**LOC107951353 (phosphoglycerate mutase (2,3-diphosphoglycerate-independent)) in Gossypium hirsutum [A0A1U8NSA4]**

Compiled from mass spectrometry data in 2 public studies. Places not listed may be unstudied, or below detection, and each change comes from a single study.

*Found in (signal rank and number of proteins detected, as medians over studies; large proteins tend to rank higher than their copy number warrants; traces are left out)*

- pollen, uninucleate microspore stage  rank 260 of 4400 (1 study)
- pollen  rank 140 of 810 (1 study)
- pollen, tetrad stage  rank 710 of 4400 (1 study)
- pollen, binucleate microspore stage  rank 880 of 4500 (1 study)
- anther  rank 940 of 3100 (1 study)
- mature pollen  rank 1100 of 4400 (1 study)